## TIF11 (Eukaryotic translation initiation factor 1A) in Saccharomyces cerevisiae

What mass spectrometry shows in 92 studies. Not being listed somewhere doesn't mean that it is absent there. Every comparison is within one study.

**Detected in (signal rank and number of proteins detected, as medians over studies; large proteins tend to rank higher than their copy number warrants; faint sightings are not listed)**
cultured cells; no. 540 of 3000 (85 studies, middle half 400 to 690)
colonies; no. 630 of 2500 (1 study)
meiotic cells; no. 1000 of 2600 (1 study)

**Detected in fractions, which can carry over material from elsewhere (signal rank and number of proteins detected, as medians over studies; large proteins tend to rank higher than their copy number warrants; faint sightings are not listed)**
cultured cells, 78,000 g pellet; no. 240 of 2800 (1 study)
cultured cells, cytosol; no. 310 of 2600 (1 study)
cultured cells, crude membranes; no. 440 of 3500 (1 study)
cultured cells, 24,000 g pellet; no. 470 of 3400 (1 study)
cultured cells, mitochondria; no. 580 of 4100 (1 study)
cultured cells, nucleus; no. 530 of 3300 (1 study)
cultured cells, insoluble fraction; no. 500 of 2800 (1 study)
cultured cells, soluble fraction; no. 470 of 2100 (3 studies, 350 to 520)
cultured cells, 12,000 g pellet; no. 720 of 3600 (1 study)
cultured cells, 1,000 g pellet; no. 880 of 3900 (1 study)
cultured cells, 3,000 g pellet; no. 980 of 3900 (1 study)
cultured cells, 6,000 g pellet; no. 1100 of 4000 (1 study)

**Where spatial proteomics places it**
cytosol; yeast cells

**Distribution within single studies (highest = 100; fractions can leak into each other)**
fractions of cultured cells: whole 100, crude membranes 86, ER membranes, Rtn1 immunoisolation 37, carbonate-washed membranes 14
fractions of cultured cells: 30 kDa filter retentate 100, 50 kDa filter retentate 54, 100 kDa filter retentate 24
fractions of cultured cells: 78,000 g pellet 100, cytosol 82, 24,000 g pellet 41, 1,000 g pellet 31, down to 6,000 g pellet 20

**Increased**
spe1 deletion vs wild type, both under 6 h nitrogen starvation — Saccharomyces cerevisiae BY4741 yeast cells — 1.5-fold (n=4)

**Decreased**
tunicamycin (4 h) vs untreated — wild-type Saccharomyces cerevisiae cells grown in SCD medium — 1.6-fold (n=4)
nitrogen limitation (C/N 50) vs carbon limitation — Saccharomyces cerevisiae chemostat cultures at dilution rate 0.2 per hour — 1.5-fold (n=2)
42 °C for 60 min vs 25 °C, Hsf1-depleted Msn2/4-deleted cells — Saccharomyces cerevisiae cells — 2.9-fold (n=3)
37 °C for 60 min vs 25 °C, Hsf1-depleted Msn2/4-deleted cells — Saccharomyces cerevisiae cells — 1.9-fold (n=3)
41°C for 4 h vs 25°C, in wild-type — Saccharomyces cerevisiae BY4741 cells grown in YPD — 1.7-fold (n=3)
8 mM DTT (2 h) vs untreated — whole-cell homogenate of Saccharomyces cerevisiae (strain SSY122) cells grown in SCD medium — 1.5-fold (n=3)
ethanol vs glucose as carbon source, wild type — Saccharomyces cerevisiae cells — 1.6-fold (n=4)